**CDK11-associated proteins in nuclear and chromatin extracts of human THP-1 leukaemia cells**

CDK11 was immunoprecipitated from nuclear and chromatin lysates of THP-1 cells, a human acute monocytic leukaemia line, and compared with a rabbit IgG control; the cells had received only DMSO vehicle. CDK11 is a cyclin-dependent kinase that pairs with L-type cyclins and is implicated in pre-mRNA splicing and in releasing RNA polymerase II from promoter-proximal pausing. Proteins enriched over the control are candidate CDK11 partners, not a measure of their abundance in the cell.

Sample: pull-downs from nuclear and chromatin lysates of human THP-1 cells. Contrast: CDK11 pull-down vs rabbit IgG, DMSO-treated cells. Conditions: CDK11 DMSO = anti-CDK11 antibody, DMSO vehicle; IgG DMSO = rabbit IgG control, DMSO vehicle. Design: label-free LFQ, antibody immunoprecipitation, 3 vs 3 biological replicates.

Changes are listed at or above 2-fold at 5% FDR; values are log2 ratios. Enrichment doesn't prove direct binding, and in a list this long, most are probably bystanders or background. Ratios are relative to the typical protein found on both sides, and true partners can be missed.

Of 475 proteins compared, 211 were enriched.

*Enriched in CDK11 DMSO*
- SMU1 WD40 repeat-containing protein SMU1  +5.5, 3/3 agree
- SF3B2 Splicing factor 3B subunit 2  +5.2, 3/3 agree
- PRPF8 Pre-mRNA-processing-splicing factor 8  +5.1, 3/3 agree
- THOC2 THO complex subunit 2  +4.9, 3/3 agree
- CDC5L Cell division cycle 5-like protein  +4.8, 3/3 agree
- PNN Pinin  +4.7, 3/3 agree
- DDX46 Probable ATP-dependent RNA helicase DDX46  +4.7, 3/3 agree
- THOC5 THO complex subunit 5  +4.6, 3/3 agree
- RBM25 RNA-binding protein 25  +4.5, 3/3 agree
- ACIN1 Apoptotic chromatin condensation inducer in the nucleus  +4.4, 3/3 agree
- SNRNP200 U5 small nuclear ribonucleoprotein 200 kDa helicase  +4.3, 3/3 agree
- CHERP Calcium homeostasis endoplasmic reticulum protein  +4.2, 3/3 agree
- SNW1 SNW domain-containing protein 1  +4.2, 3/3 agree
- TOP2B DNA topoisomerase 2-beta  +4.0, 3/3 agree
- SF3B3 Splicing factor 3B subunit 3  +4.0, 3/3 agree
- SF3A3 Splicing factor 3A subunit 3  +4.0, 3/3 agree
- SF3B1 Splicing factor 3B subunit 1  +4.0, 3/3 agree
- SF3A1 Splicing factor 3A subunit 1  +3.8, 3/3 agree
- EFTUD2 116 kDa U5 small nuclear ribonucleoprotein component  +3.8, 3/3 agree
- RBM39 RNA-binding protein 39  +3.8, 3/3 agree
- PUF60 Poly(U)-binding-splicing factor PUF60  +3.7, 3/3 agree
- SRSF6 Serine/arginine-rich splicing factor 6  +3.7, 3/3 agree
- LUC7L3 Luc7-like protein 3  +3.6, 3/3 agree
- PRP4K Serine/threonine-protein kinase PRP4 homolog  +3.5, 3/3 agree
- DDX18 ATP-dependent RNA helicase DDX18  +3.5, 3/3 agree
- SON Protein SON  +3.5, 3/3 agree
- SF3B4 Splicing factor 3B subunit 4  +3.5, 3/3 agree
- ZNF207 BUB3-interacting and GLEBS motif-containing protein ZNF207  +3.4, 3/3 agree
- RNPS1 RNA-binding protein with serine-rich domain 1  +3.4, 3/3 agree
- PRPF19 Pre-mRNA-processing factor 19  +3.3, 3/3 agree
- EIF4A3 Eukaryotic initiation factor 4A-III  +3.3, 3/3 agree
- SRRM2 Serine/arginine repetitive matrix protein 2  +3.3, 3/3 agree
- SRSF10 Serine/arginine-rich splicing factor 10  +3.2, 3/3 agree
- RBM8A RNA-binding protein 8A  +3.1, 3/3 agree
- SAP18 Histone deacetylase complex subunit SAP18  +3.0, 3/3 agree
- DHX15 ATP-dependent RNA helicase DHX15  +3.0, 3/3 agree
- DNAJC13 DnaJ homolog subfamily C member 13  +3.0, 3/3 agree
- DOCK2 Dedicator of cytokinesis protein 2  +2.9, 3/3 agree
- ALYREF THO complex subunit 4  +2.7, 3/3 agree
- SSRP1 FACT complex subunit SSRP1  +2.6, 3/3 agree
- SRRM1 Serine/arginine repetitive matrix protein 1  +2.6, 3/3 agree
- RBM17 Splicing factor 45  +2.5, 3/3 agree
- SRPK1 SRSF protein kinase 1  +2.5, 3/3 agree
- SUPT16H FACT complex subunit SPT16  +2.4, 3/3 agree
- SNRPA U1 small nuclear ribonucleoprotein A  +2.4, 3/3 agree
- SAMHD1 Deoxynucleoside triphosphate triphosphohydrolase SAMHD1  +2.3, 3/3 agree
- RBMX RNA-binding motif protein, X chromosome  +2.3, 3/3 agree
- SNRPD2 Small nuclear ribonucleoprotein Sm D2  +2.3, 3/3 agree
- LUC7L2 Putative RNA-binding protein Luc7-like 2  +2.2, 3/3 agree
- BUB3 Mitotic checkpoint protein BUB3  +2.2, 3/3 agree
- SRSF1 Serine/arginine-rich splicing factor 1  +2.2, 3/3 agree
- DHX30 ATP-dependent RNA helicase DHX30  +2.2, 3/3 agree
- U2SURP U2 snRNP-associated SURP motif-containing protein  +2.2, 3/3 agree
- SMARCA5 SWI/SNF-related matrix-associated actin-dependent regulator of chromatin subfamily A member 5  +2.2, 3/3 agree
- DDX17 Probable ATP-dependent RNA helicase DDX17  +2.2, 3/3 agree
- THRAP3 Thyroid hormone receptor-associated protein 3  +2.2, 3/3 agree
- TOP1 DNA topoisomerase 1  +2.1, 3/3 agree
- HP1BP3 Heterochromatin protein 1-binding protein 3  +2.1, 3/3 agree
- SRSF5 Serine/arginine-rich splicing factor 5  +2.1, 3/3 agree
- SRSF7 Serine/arginine-rich splicing factor 7  +2.1, 3/3 agree
- ILF3 Interleukin enhancer-binding factor 3  +2.0, 3/3 agree
- BANF1 Barrier-to-autointegration factor  +2.0, 3/3 agree
- DDB1 DNA damage-binding protein 1  +2.0, 3/3 agree
- HNRNPA3 Heterogeneous nuclear ribonucleoprotein A3  +1.9, 3/3 agree
- TOP2A DNA topoisomerase 2-alpha  +1.9, 3/3 agree
- SRSF11 Serine/arginine-rich splicing factor 11  +1.9, 3/3 agree
- SNRNP70 U1 small nuclear ribonucleoprotein 70 kDa  +1.9, 3/3 agree
- SUN2 SUN domain-containing protein 2  +1.7, 3/3 agree
- KHDRBS1 KH domain-containing, RNA-binding, signal transduction-associated protein 1  +1.7, 3/3 agree
- RPL30 Large ribosomal subunit protein eL30  +1.7, 3/3 agree
- FXR1 RNA-binding protein FXR1  +1.7, 3/3 agree
- U2AF2 Splicing factor U2AF 65 kDa subunit  +1.6, 3/3 agree
- RPL28 Large ribosomal subunit protein eL28  +1.6, 3/3 agree
- H1-0 Histone H1.0  +1.6, 3/3 agree
- RPL13A/RPL13AP3 Large ribosomal subunit protein uL13  +1.5, 3/3 agree
- RPS3A Small ribosomal subunit protein eS1  +1.5, 3/3 agree
- TRA2B Transformer-2 protein homolog beta  +1.3, 3/3 agree
- SRSF2/SRSF8 Serine/arginine-rich splicing factor 2  +1.3, 3/3 agree
- RCC2 Protein RCC2  +1.3, 3/3 agree
- YBX1 Y-box-binding protein 1  +1.3, 3/3 agree
- HNRNPA1/HNRNPA1L3/HNRNPA1L2 Heterogeneous nuclear ribonucleoprotein A1  +1.3, 3/3 agree
- DDX5 Probable ATP-dependent RNA helicase DDX5  +1.3, 3/3 agree
- H2BC3/H2BC21/H2BC17/… Histone H2B type 1-B  +1.3, 3/3 agree
- MATR3 Matrin-3  +1.3, 3/3 agree
- RPL10A Large ribosomal subunit protein uL1  +1.3, 3/3 agree
- RPL11 Large ribosomal subunit protein uL5  +1.3, 3/3 agree
- DDX3X ATP-dependent RNA helicase DDX3X  +1.2, 3/3 agree
- RPS11 Small ribosomal subunit protein uS17  +1.2, 3/3 agree
- PRPF31 U4/U6 small nuclear ribonucleoprotein Prp31  +1.2, 3/3 agree
- RPL23 Large ribosomal subunit protein uL14  +1.1, 3/3 agree
- RPS19 Small ribosomal subunit protein eS19  +1.1, 3/3 agree
- RPL27A Large ribosomal subunit protein uL15  +1.1, 3/3 agree
- RPL7 Large ribosomal subunit protein uL30  +1.1, 3/3 agree
- MACROH2A1 Core histone macro-H2A.1  +1.0, 3/3 agree

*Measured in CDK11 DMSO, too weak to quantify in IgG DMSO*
- TFG Protein TFG  3/3 replicates
- CDK11A Cyclin-dependent kinase 11A  3/3 replicates
- CSNK2A1/CSNK2A3 Casein kinase II subunit alpha  3/3 replicates
- GID8 Glucose-induced degradation protein 8 homolog  3/3 replicates
- PUM3 Pumilio homolog 3  3/3 replicates
- THOC1 THO complex subunit 1  3/3 replicates
- PAXBP1 PAX3- and PAX7-binding protein 1  3/3 replicates
- RAB11FIP1 Rab11 family-interacting protein 1  3/3 replicates
- CCNL1 Cyclin-L1  3/3 replicates
- SAP30BP SAP30-binding protein  3/3 replicates
- GTF2H4 General transcription factor IIH subunit 4  3/3 replicates
- SNRPB2 U2 small nuclear ribonucleoprotein B''  3/3 replicates
- AQR RNA helicase aquarius  3/3 replicates
- ARMC8 Armadillo repeat-containing protein 8  3/3 replicates
- TRMT1L tRNA (guanine(27)-N(2))-dimethyltransferase  3/3 replicates
- USP39 Ubiquitin carboxyl-terminal hydrolase 39  3/3 replicates
- SF1 Splicing factor 1  3/3 replicates
- CPSF7 Cleavage and polyadenylation specificity factor subunit 7  3/3 replicates
- PRPF38A Pre-mRNA-splicing factor 38A  3/3 replicates
- LYAR Cell growth-regulating nucleolar protein  3/3 replicates
- CWC22 Pre-mRNA-splicing factor CWC22 homolog  3/3 replicates
- STT3A Dolichyl-diphosphooligosaccharide--protein glycosyltransferase subunit STT3A  3/3 replicates
- RBM3 RNA-binding protein 3  3/3 replicates
- DNAJC17 DnaJ homolog subfamily C member 17  3/3 replicates
- HNRNPDL Heterogeneous nuclear ribonucleoprotein D-like  3/3 replicates
- CDK11B Cyclin-dependent kinase 11B  3/3 replicates
- BTBD2 BTB/POZ domain-containing protein 2  3/3 replicates
- THOC6 THO complex subunit 6  3/3 replicates
- LSM7 U6 snRNA-associated Sm-like protein LSm7  3/3 replicates
- RPS4Y1 Small ribosomal subunit protein eS4, Y isoform 1  3/3 replicates
- NUDT5 ADP-sugar pyrophosphatase  3/3 replicates
- COX5A Cytochrome c oxidase subunit 5A, mitochondrial  3/3 replicates
- NAT10 RNA cytidine acetyltransferase  3/3 replicates
- CSNK2B Casein kinase II subunit beta  3/3 replicates
- SRPRB Signal recognition particle receptor subunit beta  3/3 replicates
- CSNK2A2 Casein kinase II subunit alpha'  3/3 replicates
- URB1 Nucleolar pre-ribosomal-associated protein 1  3/3 replicates
- MAEA E3 ubiquitin-protein transferase MAEA  3/3 replicates
- RASAL2 Ras GTPase-activating protein nGAP  3/3 replicates
- GTPBP1 GTP-binding protein 1  3/3 replicates
- LARP1 La-related protein 1  3/3 replicates
- PDS5B Sister chromatid cohesion protein PDS5 homolog B  3/3 replicates
- CTNNBL1 Beta-catenin-like protein 1  3/3 replicates
- DDX24 ATP-dependent RNA helicase DDX24  3/3 replicates
- CCNL2 Cyclin-L2  3/3 replicates
- POLR2E DNA-directed RNA polymerases I, II, and III subunit RPABC1  3/3 replicates
- WDR26 WD repeat-containing protein 26  3/3 replicates
- IK Protein Red  3/3 replicates
- RTCB RNA-splicing ligase RtcB homolog  3/3 replicates
- SNRPG/SNRPGP15 Small nuclear ribonucleoprotein G  3/3 replicates
- DNAJC8 DnaJ homolog subfamily C member 8  3/3 replicates
- RANBP9 Ran-binding protein 9  3/3 replicates
- SMARCA2 SWI/SNF-related matrix-associated actin-dependent regulator of chromatin subfamily A member 2  3/3 replicates
- RTRAF RNA transcription, translation and transport factor protein  3/3 replicates
- NOL6 Nucleolar protein 6  3/3 replicates
- PRKRA Interferon-inducible double-stranded RNA-dependent protein kinase activator A  3/3 replicates
- FMR1 Fragile X messenger ribonucleoprotein 1  3/3 replicates
- TFIP11 Tuftelin-interacting protein 11  3/3 replicates
- CLK3 Dual specificity protein kinase CLK3  3/3 replicates
- SNRPF Small nuclear ribonucleoprotein F  3/3 replicates
- PRPF3 U4/U6 small nuclear ribonucleoprotein Prp3  3/3 replicates
- SRP72 Signal recognition particle subunit SRP72  3/3 replicates
- CDC37 Hsp90 co-chaperone Cdc37  3/3 replicates
- PLRG1 Pleiotropic regulator 1  3/3 replicates
- MDC1 Mediator of DNA damage checkpoint protein 1  3/3 replicates
- BAZ1A Bromodomain adjacent to zinc finger domain protein 1A  3/3 replicates
- GRWD1 Glutamate-rich WD repeat-containing protein 1  3/3 replicates
- DDX1 ATP-dependent RNA helicase DDX1  3/3 replicates
- CFAP20 Cilia- and flagella-associated protein 20  3/3 replicates
- BCAS2 Pre-mRNA-splicing factor SPF27  3/3 replicates
- FNDC3B Fibronectin type III domain-containing protein 3B  3/3 replicates
- DTX3L E3 ubiquitin-protein ligase DTX3L  3/3 replicates
- DERA Deoxyribose-phosphate aldolase  3/3 replicates
- LSM8 U6 snRNA-associated Sm-like protein LSm8  3/3 replicates
- ALDH16A1 Aldehyde dehydrogenase family 16 member A1  3/3 replicates
- SMARCC1 SWI/SNF complex subunit SMARCC1  3/3 replicates
- RPL34 Large ribosomal subunit protein eL34  3/3 replicates
- ASCC3 Activating signal cointegrator 1 complex subunit 3  3/3 replicates
- TOE1 Target of EGR1 protein 1  3/3 replicates
- MLEC Malectin  3/3 replicates
- PBRM1 Protein polybromo-1  3/3 replicates
- BUD31 Protein BUD31 homolog  3/3 replicates
- RBM5 RNA-binding protein 5  3/3 replicates
- SRSF3 Serine/arginine-rich splicing factor 3  3/3 replicates
- RBM28 RNA-binding protein 28  3/3 replicates
- SKIC8 Superkiller complex protein 8  3/3 replicates
- POLR2A DNA-directed RNA polymerase II subunit RPB1  3/3 replicates
- IQGAP3 Ras GTPase-activating-like protein IQGAP3  3/3 replicates
- NDUFA5 NADH dehydrogenase [ubiquinone] 1 alpha subcomplex subunit 5  3/3 replicates
- RMND5A E3 ubiquitin-protein transferase RMND5A  3/3 replicates
- PDCD11 Protein RRP5 homolog  3/3 replicates
- ARID2 AT-rich interactive domain-containing protein 2  3/3 replicates
- DHX35 Probable ATP-dependent RNA helicase DHX35  3/3 replicates
- MKLN1 Muskelin  3/3 replicates
- SAMD4B Protein Smaug homolog 2  3/3 replicates
- DDX55 ATP-dependent RNA helicase DDX55  3/3 replicates
- CLK2 Dual specificity protein kinase CLK2  3/3 replicates
- NCAPG2 Condensin-2 complex subunit G2  3/3 replicates
- ESYT2 Extended synaptotagmin-2  3/3 replicates
- KAT7 Histone acetyltransferase KAT7  3/3 replicates
- YTHDC2 3'-5' RNA helicase YTHDC2  3/3 replicates
- CEBPZ CCAAT/enhancer-binding protein zeta  3/3 replicates
- TXNL4A Thioredoxin-like protein 4A  3/3 replicates
- RBM27 RNA-binding protein 27  3/3 replicates
- HNRNPUL2 Heterogeneous nuclear ribonucleoprotein U-like protein 2  3/3 replicates
- RBM15 RNA-binding protein 15  3/3 replicates
- LACTB Serine beta-lactamase-like protein LACTB, mitochondrial  3/3 replicates
- PPP1R10 Serine/threonine-protein phosphatase 1 regulatory subunit 10  3/3 replicates
- PARP9 Protein mono-ADP-ribosyltransferase PARP9  3/3 replicates
- WBP11 WW domain-binding protein 11  3/3 replicates
- PNO1 RNA-binding protein PNO1  3/3 replicates
- ARID3A/ARID3C AT-rich interactive domain-containing protein 3A  3/3 replicates
- CRNKL1 Crooked neck-like protein 1  3/3 replicates
- RICTOR Rapamycin-insensitive companion of mTOR  3/3 replicates
- AFG2B ATPase family gene 2 protein homolog B  3/3 replicates
- DDX49 Probable ATP-dependent RNA helicase DDX49  3/3 replicates
- BMP8B/BMP8A Bone morphogenetic protein 8B  3/3 replicates

Both CDK11 paralogues and cyclin L1, the kinase's known cyclin partner, are detected only with the CDK11 antibody. Most of the strongly enriched proteins belong to the splicing machinery, including SF3A and SF3B subunits of the U2 snRNP, U5 snRNP components such as PRPF8, SNRNP200 and EFTUD2, and the NineTeen complex protein CDC5L, along with several THO complex subunits involved in mRNA export.